## tRNA (guanine-N(1)-)-methyltransferase (trmD) in Streptococcus pneumoniae

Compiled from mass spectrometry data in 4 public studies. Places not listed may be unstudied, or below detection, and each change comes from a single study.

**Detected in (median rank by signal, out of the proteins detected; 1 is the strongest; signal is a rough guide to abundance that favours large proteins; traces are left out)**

  cultured cells; #680 of 1100 (3 studies, 660 to 750)

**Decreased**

  cultures of Streptococcus pneumoniae strain 4559; RPMI with glucose vs serum: 1.9x (n=6)
  cultures of Streptococcus pneumoniae strain 4559; RPMI with galactose vs serum: 2.1x (n=6)